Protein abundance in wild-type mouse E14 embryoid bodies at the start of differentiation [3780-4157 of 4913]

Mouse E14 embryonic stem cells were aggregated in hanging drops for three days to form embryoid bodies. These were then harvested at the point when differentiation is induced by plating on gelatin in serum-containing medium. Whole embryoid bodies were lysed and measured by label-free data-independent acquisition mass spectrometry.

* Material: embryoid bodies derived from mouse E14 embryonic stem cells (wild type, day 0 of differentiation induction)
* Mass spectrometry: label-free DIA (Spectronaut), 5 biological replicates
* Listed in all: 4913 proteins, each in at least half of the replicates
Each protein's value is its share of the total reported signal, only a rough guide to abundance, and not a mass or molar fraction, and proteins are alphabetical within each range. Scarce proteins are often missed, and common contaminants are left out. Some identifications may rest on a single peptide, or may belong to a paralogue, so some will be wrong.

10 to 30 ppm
gene name,accession,protein name
Aagab,Q8R2R3,Alpha- and gamma-adaptin-binding protein p34
Aars2,Q14CH7,"Alanine--tRNA ligase, mitochondrial"
Aasdhppt,Q9CQF6,L-aminoadipate-semialdehyde dehydrogenase-phosphopantetheinyl transferase
Abcf3,Q8K268,ATP-binding cassette sub-family F member 3
Abhd10,Q6PE15,"Palmitoyl-protein thioesterase ABHD10, mitochondrial"
Abhd11,Q8K4F5,sn-1-specific diacylglycerol lipase ABHD11
Abhd4,Q8VD66,(Lyso)-N-acylphosphatidylethanolamine lipase
Abr,Q5SSL4,Active breakpoint cluster region-related protein
Acad10,Q8K370,Acyl-CoA dehydrogenase family member 10
Acad8,Q9D7B6,"Isobutyryl-CoA dehydrogenase, mitochondrial"
Acadvl,P50544,"Very long-chain specific acyl-CoA dehydrogenase, mitochondrial"
Acot8,P58137,Acyl-coenzyme A thioesterase 8
Actr10,Q9QZB7,Actin-related protein 10
Actr8,Q8R2S9,Actin-related protein 8
Adgre5,Q9Z0M6,Adhesion G protein-coupled receptor E5
Agrn,A2ASQ1,Agrin
Ak4,Q9WUR9,"Adenylate kinase 4, mitochondrial"
Akap8l,Q9R0L7,A-kinase anchor protein 8-like
Akr1b8,P45377,Aldose reductase-related protein 2
Aldh5a1,Q8BWF0,"Succinate-semialdehyde dehydrogenase, mitochondrial"
Alg11,Q3TZM9,"GDP-Man:Man(3)GlcNAc(2)-PP-Dol alpha-1,2-mannosyltransferase"
Alg13,Q9D8C3,UDP-N-acetylglucosamine transferase subunit ALG13
Alg5,Q9DB25,Dolichyl-phosphate beta-glucosyltransferase
Alkbh7,Q9D6Z0,"Alpha-ketoglutarate-dependent dioxygenase alkB homolog 7, mitochondrial"
Anapc10,Q8K2H6,Anaphase-promoting complex subunit 10
Anapc13,Q8R034,Anaphase-promoting complex subunit 13
Ankle2,Q6P1H6,Ankyrin repeat and LEM domain-containing protein 2
Ap3s1,Q9DCR2,AP-3 complex subunit sigma-1
Aplp2,Q06335,Amyloid beta precursor like protein 2
Araf,P04627,Serine/threonine-protein kinase A-Raf
Arhgap35,Q91YM2,Rho GTPase-activating protein 35
Arsa,P50428,Arylsulfatase A
As3mt,Q91WU5,Arsenite methyltransferase
Ascc2,Q91WR3,Activating signal cointegrator 1 complex subunit 2
Atg12,Q9CQY1,Ubiquitin-like protein ATG12
Atpaf1,Q811I0,ATP synthase mitochondrial F1 complex assembly factor 1
Avl9,Q80U56,Late secretory pathway protein AVL9 homolog
Bag3,Q9JLV1,BAG family molecular chaperone regulator 3
Bag5,Q8CI32,BAG family molecular chaperone regulator 5
Baz1a,O88379,Bromodomain adjacent to zinc finger domain protein 1A
Bend3,Q6PAL0,BEN domain-containing protein 3
Bet1l,O35153,BET1-like protein
Bin1,O08539,Myc box-dependent-interacting protein 1
Blvra,Q9CY64,Biliverdin reductase A
Brd9,Q3UQU0,Bromodomain-containing protein 9
Brms1l,Q3U1T3,Breast cancer metastasis-suppressor 1-like protein
Ca14,Q9WVT6,Carbonic anhydrase 14
Cacul1,Q8R0X2,CDK2-associated and cullin domain-containing protein 1
Camk2g,Q923T9,Calcium/calmodulin-dependent protein kinase type II subunit gamma
Camsap3,Q80VC9,Calmodulin-regulated spectrin-associated protein 3
Cars2,Q8BYM8,"Probable cysteine--tRNA ligase, mitochondrial"
Ccdc137,Q8R0K4,Coiled-coil domain-containing protein 137
Ccdc97,Q9DBT3,Coiled-coil domain-containing protein 97
Ccnl1,Q52KE7,Cyclin-L1
Ccnt1,Q9QWV9,Cyclin-T1
Cdc26,Q99JP4,Anaphase-promoting complex subunit CDC26
Cdk12,Q14AX6,Cyclin-dependent kinase 12
Cdk2ap1,O35207,Cyclin-dependent kinase 2-associated protein 1
Cdk5rap2,Q8K389,CDK5 regulatory subunit-associated protein 2
Cemip2,Q5FWI3,Cell surface hyaluronidase
Cenpc,P49452,Centromere protein C
Cep170,Q6A065,Centrosomal protein of 170 kDa
Cfap36,Q8C6E0,Cilia- and flagella-associated protein 36
Chchd6,Q91VN4,MICOS complex subunit Mic25
Chd2,E9PZM4,Chromodomain-helicase-DNA-binding protein 2
Chm,Q9QXG2,Rab proteins geranylgeranyltransferase component A 1
Chmp6,P0C0A3,Charged multivesicular body protein 6
Chuk,Q60680,Inhibitor of nuclear factor kappa-B kinase subunit alpha
Clasp2,Q8BRT1,CLIP-associating protein 2
Cmip,Q9D486,C-Maf-inducing protein
Cnn2,Q08093,Calponin-2
Cnnm1,Q0GA42,Metal transporter CNNM1
Cntfr,O88507,Ciliary neurotrophic factor receptor subunit alpha
Commd4,Q9CQ02,COMM domain-containing protein 4
Commd6,Q3V4B5,COMM domain-containing protein 6
Coq9,Q8K1Z0,"Ubiquinone biosynthesis protein COQ9, mitochondrial"
Cpt2,P52825,"Carnitine O-palmitoyltransferase 2, mitochondrial"
Crbn,Q8C7D2,Protein cereblon
Creld1,Q91XD7,Protein disulfide isomerase Creld1
Crot,Q9DC50,Peroxisomal carnitine O-octanoyltransferase
Csrp1,P97315,Cysteine and glycine-rich protein 1
Cxadr,P97792,Coxsackievirus and adenovirus receptor homolog
Cxxc1,Q9CWW7,CXXC-type zinc finger protein 1
Cybc1,Q3TYS2,Cytochrome b-245 chaperone 1
Cyria,Q8BHZ0,CYFIP-related Rac1 interactor A
Dctn6,Q9WUB4,Dynactin subunit 6
Ddhd2,Q80Y98,Triacylglycerol hydrolase DDHD2
Ddx55,Q6ZPL9,ATP-dependent RNA helicase DDX55
Decr2,Q9WV68,"Peroxisomal 2,4-dienoyl-CoA reductase [(3E)-enoyl-CoA-producing]"
Def6,Q8C2K1,Differentially expressed in FDCP 6
Dennd10,Q9D8N2,DENN domain-containing protein 10
Desi2,Q9D291,Deubiquitinase DESI2
Dis3l2,Q8CI75,DIS3-like exonuclease 2
Dnajc15,Q78YY6,DnaJ homolog subfamily C member 15
Dnm3,Q8BZ98,Dynamin-3
Dock1,Q8BUR4,Dedicator of cytokinesis protein 1
Dpp9,Q8BVG4,Dipeptidyl peptidase 9
Dusp6,Q9DBB1,Dual specificity protein phosphatase 6
Dyrk1a,Q61214,Dual specificity tyrosine-phosphorylation-regulated kinase 1A
Eif4enif1,Q9EST3,Eukaryotic translation initiation factor 4E transporter
Elovl6,Q920L5,Very long chain fatty acid elongase 6
Emc10,Q3TAS6,ER membrane protein complex subunit 10
Epb41,P48193,Protein 4.1
Epdr1,Q99M71,Mammalian ependymin-related protein 1
Eps15,P42567,Epidermal growth factor receptor substrate 15
Ercc2,O08811,General transcription and DNA repair factor IIH helicase subunit XPD
Erf,P70459,ETS domain-containing transcription factor ERF
Esco2,Q8CIB9,N-acetyltransferase ESCO2
Espl1,P60330,Separin
Ess2,O70279,Splicing factor ESS-2 homolog
Exoc2,Q9D4H1,Exocyst complex component 2
Exoc8,Q6PGF7,Exocyst complex component 8
F11r,O88792,Junctional adhesion molecule A
Fblim1,Q71FD7,Filamin-binding LIM protein 1
Fbln1,Q08879,Fibulin-1
Fbxo3,Q9DC63,F-box only protein 3
Fgd1,P52734,"FYVE, RhoGEF and PH domain-containing protein 1"
Fhip2a,Q8CDM8,FHF complex subunit HOOK interacting protein 2A
Firrm,Q3TQQ9,FIGNL1-interacting regulator of recombination and mitosis
Fpgs,P48760,"Folylpolyglutamate synthase, mitochondrial"
Fth1,P09528,Ferritin heavy chain
Gale,Q8R059,UDP-glucose 4-epimerase
Galnt2,Q6PB93,Polypeptide N-acetylgalactosaminyltransferase 2
Gbe1,Q9D6Y9,"1,4-alpha-glucan-branching enzyme"
Gemin6,Q9CX53,Gem-associated protein 6
Gfer,P56213,FAD-linked sulfhydryl oxidase ALR
Gga3,Q8BMI3,ADP-ribosylation factor-binding protein GGA3
Gltp,Q9JL62,Glycolipid transfer protein
Glul,P15105,Glutamine synthetase
Gmds,Q8K0C9,"GDP-mannose 4,6 dehydratase"
Gnpat,P98192,Dihydroxyacetone phosphate acyltransferase
Gnpda2,Q9CRC9,Glucosamine-6-phosphate deaminase 2
Golph3l,Q8R088,Golgi phosphoprotein 3-like
Gpat4,Q8K2C8,Glycerol-3-phosphate acyltransferase 4
Grb7,Q03160,Growth factor receptor-bound protein 7
Grtp1,Q9D3N8,Growth hormone-regulated TBC protein 1
Gse1,Q3U3C9,Genetic suppressor element 1
Gtf2h2,Q9JIB4,General transcription factor IIH subunit 2
H1-6,Q07133,Histone H1t
Haus1,Q8BHX1,HAUS augmin-like complex subunit 1
Haus8,Q99L00,HAUS augmin-like complex subunit 8
Hmga2,P52927,High mobility group protein HMGI-C
Hpdl,Q8K248,4-hydroxyphenylpyruvate dioxygenase-like protein
Hsdl1,Q8BTX9,Inactive hydroxysteroid dehydrogenase-like protein 1
Hspa12a,Q8K0U4,Heat shock 70 kDa protein 12A
Ifrd1,P19182,Interferon-related developmental regulator 1
Ints10,Q8K2A7,Integrator complex subunit 10
Ints12,Q9D168,Integrator complex subunit 12
Ints2,Q80UK8,Integrator complex subunit 2
Itgav,P43406,Integrin alpha-V
Itpr3,P70227,"Inositol 1,4,5-trisphosphate-gated calcium channel ITPR3"
Jmjd1c,Q69ZK6,Probable JmjC domain-containing histone demethylation protein 2C
Kbtbd8,Q3UQV5,Kelch repeat and BTB domain-containing protein 8
Kcmf1,Q80UY2,E3 ubiquitin-protein ligase KCMF1
Kdm3b,Q6ZPY7,Lysine-specific demethylase 3B
Kdm6a,O70546,Lysine-specific demethylase 6A
Kif3a,P28741,Kinesin-like protein KIF3A
Kin,Q8K339,DNA/RNA-binding protein KIN17
Klhdc4,Q921I2,Kelch domain-containing protein 4
Knstrn,Q9D9Z1,Small kinetochore-associated protein
Krt8,P11679,"Keratin, type II cytoskeletal 8"
L2hgdh,Q91YP0,"L-2-hydroxyglutarate dehydrogenase, mitochondrial"
Lamb1,P02469,Laminin subunit beta-1
Lgmn,O89017,Legumain
Lrch1,P62046,Leucine-rich repeat and calponin homology domain-containing protein 1
Lrch2,Q3UMG5,Leucine-rich repeat and calponin homology domain-containing protein 2
Lrrc1,Q80VQ1,Leucine-rich repeat-containing protein 1
Ltn1,Q6A009,E3 ubiquitin-protein ligase listerin
Mafg,O54790,Transcription factor MafG
Map2k7,Q8CE90,Dual specificity mitogen-activated protein kinase kinase 7
Map3k4,O08648,Mitogen-activated protein kinase kinase kinase 4
Mapk7,Q9WVS8,Mitogen-activated protein kinase 7
Mapk9,Q9WTU6,Mitogen-activated protein kinase 9
Mboat7,Q8CHK3,Membrane-bound acylglycerophosphatidylinositol O-acyltransferase MBOAT7
Med15,Q924H2,Mediator of RNA polymerase II transcription subunit 15
Med16,Q6PGF3,Mediator of RNA polymerase II transcription subunit 16
Med22,Q62276,Mediator of RNA polymerase II transcription subunit 22
Mest,Q07646,Mesoderm-specific transcript protein
Mff,Q6PCP5,Mitochondrial fission factor
Mme,Q61391,Neprilysin
Mmtag2,Q99LX5,Multiple myeloma tumor-associated protein 2 homolog
Mospd2,Q9CWP6,Motile sperm domain-containing protein 2
Mpc2,Q9D023,Mitochondrial pyruvate carrier 2
Mrpl2,Q9D773,Large ribosomal subunit protein uL2m
Mrpl24,Q9CQ06,Large ribosomal subunit protein uL24m
Mrpl32,Q9DCI9,Large ribosomal subunit protein bL32m
Mrpl53,Q9D1H8,Large ribosomal subunit protein mL53
Mrps24,Q9CQV5,Small ribosomal subunit protein uS3m
Mrps35,Q8BJZ4,Small ribosomal subunit protein mS35
Msh3,P13705,DNA mismatch repair protein Msh3
mt-Nd2,P03893,NADH-ubiquinone oxidoreductase chain 2
Mtarc2,Q922Q1,Mitochondrial amidoxime reducing component 2
Mtmr14,Q8VEL2,"Phosphatidylinositol-3,5-bisphosphate 3-phosphatase MTMR14"
Mtpap,Q9D0D3,"Poly(A) RNA polymerase, mitochondrial"
Mtres1,Q9CQF4,Mitochondrial transcription rescue factor 1
Mvk,Q9R008,Mevalonate kinase
Myo9b,Q9QY06,Unconventional myosin-IXb
Naa16,Q9DBB4,"N-alpha-acetyltransferase 16, NatA auxiliary subunit"
Naa38,Q9D2U5,"N-alpha-acetyltransferase 38, NatC auxiliary subunit"
Nadk2,Q8C5H8,"NAD kinase 2, mitochondrial"
Ncam1,P13595,Neural cell adhesion molecule 1
Ncdn,Q9Z0E0,Neurochondrin
Nceh1,Q8BLF1,Neutral cholesterol ester hydrolase 1
Ndufaf7,Q9CWG8,"Protein arginine methyltransferase NDUFAF7, mitochondrial"
Ndufb1,P0DN34,NADH dehydrogenase [ubiquinone] 1 beta subcomplex subunit 1
Nol8,Q3UHX0,Nucleolar protein 8
Nom1,Q3UFM5,Nucleolar MIF4G domain-containing protein 1
Nrbp1,Q99J45,Nuclear receptor-binding protein
Nucb2,P81117,Nucleobindin-2
Nudt1,P53368,Oxidized purine nucleoside triphosphate hydrolase
Odf2,A3KGV1,Outer dense fiber protein 2
Ormdl1/Ormdl2,Q921I0,ORM1-like protein 1
Osbp,Q3B7Z2,Oxysterol-binding protein 1
Pabir2,Q6NZE7,PABIR family member 2
Pals2,Q9JLB0,Protein PALS2
Pard6b,Q9JK83,Partitioning defective 6 homolog beta
Pde4d,Q01063,"3',5'-cyclic-AMP phosphodiesterase 4D"
Pdpk1,Q9Z2A0,3-phosphoinositide-dependent protein kinase 1
Pelo,Q80X73,Protein pelota homolog
Phf8,Q80TJ7,Histone lysine demethylase PHF8
Pik3c3,Q6PF93,Phosphatidylinositol 3-kinase catalytic subunit type 3
Pitpnc1,Q8K4R4,Cytoplasmic phosphatidylinositol transfer protein 1
Plekhf2,Q91WB4,Pleckstrin homology domain-containing family F member 2
Plod2,Q9R0B9,"Procollagen-lysine,2-oxoglutarate 5-dioxygenase 2"
Polb,Q8K409,DNA polymerase beta
Pole,Q9WVF7,DNA polymerase epsilon catalytic subunit A
Pole2,O54956,DNA polymerase epsilon subunit 2
Pop7,Q9DCH2,Ribonuclease P protein subunit p20
Pphln1,Q8K2H1,Periphilin-1
Ppil3,Q9D6L8,Peptidyl-prolyl cis-trans isomerase-like 3
Ppip5k2,Q6ZQB6,Inositol hexakisphosphate and diphosphoinositol-pentakisphosphate kinase 2
Ppp1r14a,Q91VC7,Protein phosphatase 1 regulatory subunit 14A
Ppt2,O35448,Lysosomal thioesterase PPT2
Prkch,P23298,Protein kinase C eta type
Proser1,Q5PRE5,Proline and serine-rich protein 1
Prpf18,Q8BM39,Pre-mRNA-splicing factor 18
Prph,P15331,Peripherin
Prrc2a,Q7TSC1,Protein PRRC2A
Prxl2a,Q9CYH2,Peroxiredoxin-like 2A
Psmc3ip,O35047,Homologous-pairing protein 2 homolog
Psmg4,P0C7N9,Proteasome assembly chaperone 4
Ptdss2,Q9Z1X2,Phosphatidylserine synthase 2
Pten,O08586,"Phosphatidylinositol 3,4,5-trisphosphate 3-phosphatase and dual-specificity protein phosphatase PTEN"
Ptms,Q9D0J8,Parathymosin
Ptpn1,P35821,Tyrosine-protein phosphatase non-receptor type 1
Ptprk,P35822,Receptor-type tyrosine-protein phosphatase kappa
Pxk,Q8BX57,PX domain-containing protein kinase-like protein
Pxn,Q8VI36,Paxillin
Q8R3Y5,Q8R3Y5,Uncharacterized protein C19orf47 homolog
Q8VCE4,Q8VCE4,Uncharacterized protein C9orf40 homolog
Q9CWU4,Q9CWU4,UPF0690 protein C1orf52 homolog
R3hcc1,Q8BSI6,R3H and coiled-coil domain-containing protein 1
Rab2b,P59279,Ras-related protein Rab-2B
Rab3a,P63011,Ras-related protein Rab-3A
Rab3gap1,Q80UJ7,Rab3 GTPase-activating protein catalytic subunit
Rabac1,Q9Z0S9,Prenylated Rab acceptor protein 1
Rabep2,Q91WG2,Rab GTPase-binding effector protein 2
Rai14,Q9EP71,Ankycorbin
Rbm33,Q9CXK9,RNA-binding protein 33
Rbmx2,Q8R0F5,"RNA-binding motif protein, X-linked 2"
Rcbtb1,Q6NXM2,RCC1 and BTB domain-containing protein 1
Rcor1,Q8CFE3,REST corepressor 1
Reps1,O54916,RalBP1-associated Eps domain-containing protein 1
Rhob,P62746,Rho-related GTP-binding protein RhoB
Riox1,Q9JJF3,Ribosomal oxygenase 1
Rmnd5a,Q80YQ8,E3 ubiquitin-protein ligase RMND5A
Rnf20,Q5DTM8,E3 ubiquitin-protein ligase BRE1A
Rprd2,Q6NXI6,Regulation of nuclear pre-mRNA domain-containing protein 2
Rps6ka3,P18654,Ribosomal protein S6 kinase alpha-3
Rps6kb1,Q8BSK8,Ribosomal protein S6 kinase beta-1
Rpusd4,Q9CWX4,"Pseudouridylate synthase RPUSD4, mitochondrial"
Rrn3,B2RS91,RNA polymerase I-specific transcription initiation factor RRN3
Rttn,Q8R4Y8,Rotatin
Saa3,P04918,Serum amyloid A-3 protein
Safb2,Q80YR5,Scaffold attachment factor B2
Scamp1,Q8K021,Secretory carrier-associated membrane protein 1
Scarb2,O35114,Lysosome membrane protein 2
Scd2,P13011,Stearoyl-CoA desaturase 2
Scly,Q9JLI6,Selenocysteine lyase
Scrn1,Q9CZC8,Secernin-1
Scyl2,Q8CFE4,SCY1-like protein 2
Sdc4,O35988,Syndecan-4
Sdf4,Q61112,45 kDa calcium-binding protein
Senp2,Q91ZX6,Sentrin-specific protease 2
Setdb1,O88974,Histone-lysine N-methyltransferase SETDB1
Sh3glb2,Q8R3V5,Endophilin-B2
Shcbp1,Q9Z179,SHC SH2 domain-binding protein 1
Sigmar1,O55242,Sigma non-opioid intracellular receptor 1
Sin3b,Q62141,Paired amphipathic helix protein Sin3b
Sinhcaf,Q8C8M1,SIN3-HDAC complex-associated factor
Slc38a2,Q8CFE6,Sodium-coupled neutral amino acid symporter 2
Slc6a6,O35316,Sodium- and chloride-dependent taurine transporter
Slc7a6,Q8BGK6,Y+L amino acid transporter 2
Slk,O54988,STE20-like serine/threonine-protein kinase
Smarcal1,Q8BJL0,SWI/SNF-related matrix-associated actin-dependent regulator of chromatin subfamily A-like protein 1
Smarcd2,Q99JR8,SWI/SNF-related matrix-associated actin-dependent regulator of chromatin subfamily D member 2
Smc5,Q8CG46,Structural maintenance of chromosomes protein 5
Smg9,Q9DB90,Nonsense-mediated mRNA decay factor SMG9
Smim12,Q78RX3,Small integral membrane protein 12
Sncg,Q9Z0F7,Gamma-synuclein
Sp1,O89090,Transcription factor Sp1
Spast,Q9QYY8,Spastin
Spcs3,Q9D365,Signal peptidase complex subunit 3
Spice1,Q8C804,Spindle and centriole-associated protein 1
Srgap2,Q91Z67,SLIT-ROBO Rho GTPase-activating protein 2
Stat1,P42225,Signal transducer and activator of transcription 1
Stk4,Q9JI11,Serine/threonine-protein kinase 4
Strn,O55106,Striatin
Strn3,Q9ERG2,Striatin-3
Strn4,P58404,Striatin-4
Stx6,Q9JKK1,Syntaxin-6
Sufu,Q9Z0P7,Suppressor of fused homolog
Sugp1,Q8CH02,SURP and G-patch domain-containing protein 1
Sun1,Q9D666,SUN domain-containing protein 1
Syf2,Q9D198,Pre-mRNA-splicing factor SYF2
Tab1,Q8CF89,TGF-beta-activated kinase 1 and MAP3K7-binding protein 1
Tacc2,Q9JJG0,Transforming acidic coiled-coil-containing protein 2
Taf1c,Q6PDZ2,TATA box-binding protein-associated factor RNA polymerase I subunit C
Taf7,Q9R1C0,Transcription initiation factor TFIID subunit 7
Tanc1,Q0VGY8,Protein TANC1
Tango6,Q8C3S2,Transport and Golgi organization protein 6 homolog
Taok1,Q5F2E8,Serine/threonine-protein kinase TAO1
Tbc1d10a,P58802,TBC1 domain family member 10A
Tbl1xr1,Q8BHJ5,F-box-like/WD repeat-containing protein TBL1XR1
Tbp,P29037,TATA-box-binding protein
Terf2,O35144,Telomeric repeat-binding factor 2
Tfb1m,Q8JZM0,"Dimethyladenosine transferase 1, mitochondrial"
Tfdp1,Q08639,Transcription factor Dp-1
Tgm2,P21981,Protein-glutamine gamma-glutamyltransferase 2
Thoc5,Q8BKT7,THO complex subunit 5 homolog
Thoc7,Q7TMY4,THO complex subunit 7 homolog
Timm10,P62073,Mitochondrial import inner membrane translocase subunit Tim10
Timm22,Q9CQ85,Mitochondrial import inner membrane translocase subunit Tim22
Tle3,Q08122,Transducin-like enhancer protein 3
Tmed1,Q3V009,Transmembrane emp24 domain-containing protein 1
Tmem126b,Q9D1R1,"Complex I assembly factor TMEM126B, mitochondrial"
Tmem259,Q8CIV2,Membralin
Tmem30a,Q8VEK0,Cell cycle control protein 50A
Tmtc3,Q8BRH0,Protein O-mannosyl-transferase TMTC3
Tnfaip8,Q921Z5,Tumor necrosis factor alpha-induced protein 8
Tnfrsf10b,Q9QZM4,Tumor necrosis factor receptor superfamily member 10B
Tor1a,Q9ER39,Torsin-1A
Tor1aip1,Q921T2,Torsin-1A-interacting protein 1
Tor3a,Q9ER38,Torsin-3A
Tox4,Q8BU11,TOX high mobility group box family member 4
Tp53,P02340,Cellular tumor antigen p53
Tp53bp1,P70399,TP53-binding protein 1
Tpd52l1,O54818,Tumor protein D53
Trmt1l,A2RSY6,tRNA (guanine(27)-N(2))-dimethyltransferase
Trmt61a,Q80XC2,tRNA (adenine(58)-N(1))-methyltransferase catalytic subunit TRMT61A
Trrap,Q80YV3,Transformation/transcription domain-associated protein
Tuba3a,P05214,Tubulin alpha-3 chain
Ube2g1,P62254,Ubiquitin-conjugating enzyme E2 G1
Ubxn6,Q99PL6,UBX domain-containing protein 6
Ufsp2,Q99K23,Ufm1-specific protease 2
Usf1,Q61069,Upstream stimulatory factor 1
Usp11,Q99K46,Ubiquitin carboxyl-terminal hydrolase 11
Vamp7,P70280,Vesicle-associated membrane protein 7
Vps13c,Q8BX70,Intermembrane lipid transfer protein VPS13C
Vps37a,Q8CHS8,Vacuolar protein sorting-associated protein 37A
Vps45,P97390,Vacuolar protein sorting-associated protein 45
Vps50,Q8CI71,Syndetin
Vps72,Q62481,Vacuolar protein sorting-associated protein 72 homolog
Vti1b,O88384,Vesicle transport through interaction with t-SNAREs homolog 1B
Washc2,Q6PGL7,WASH complex subunit 2
Wdr7,Q920I9,WD repeat-containing protein 7
Wrap53,Q8VC51,Telomerase Cajal body protein 1
Wwp2,Q9DBH0,NEDD4-like E3 ubiquitin-protein ligase WWP2
Yipf5,Q9EQQ2,Protein YIPF5
Zc3h4,Q6ZPZ3,Zinc finger CCCH domain-containing protein 4
Zfyve16,Q80U44,Zinc finger FYVE domain-containing protein 16
Zmiz2,Q8CIE2,Zinc finger MIZ domain-containing protein 2
Zmym3,Q9JLM4,Zinc finger MYM-type protein 3
Znf143,O70230,Zinc finger protein 143
Znf185,Q62394,Zinc finger protein 185
Znf326,O88291,DBIRD complex subunit ZNF326
Znf687,Q9D2D7,Zinc finger protein 687
Zyx,Q62523,Zyxin